Asp-Glu

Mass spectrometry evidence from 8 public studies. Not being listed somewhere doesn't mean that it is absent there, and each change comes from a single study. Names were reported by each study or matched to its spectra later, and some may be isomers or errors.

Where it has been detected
• A549 cells (Homo sapiens) — 2 studies
• jejunum lumen (Homo sapiens) — 1 study
• intestinal lumen (Homo sapiens) — 1 study
• stool (Homo sapiens) — 1 study
• A549 cells (Homo sapiens with Rickettsia parkeri) — 1 study
• urine (Homo sapiens) — 1 study
• cecal contents (Mus musculus) — 1 study
• cecal contents (Mus musculus with Eggerthella lenta) — 1 study
• large intestine contents (Mus musculus) — 1 study
• large intestine contents (Mus musculus with Eggerthella lenta) — 1 study
• small intestine contents (Mus musculus) — 1 study
• small intestine contents (Mus musculus with Eggerthella lenta) — 1 study
• right atrium (Rattus norvegicus) — 1 study
• leaf (Solanum lycopersicum) — 1 study

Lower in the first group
• 25 min ischemia with 30 min reperfusion vs non-ischemic control [right atrial tissue of ex vivo Langendorff-perfused rat hearts]: 1.6× (n=3)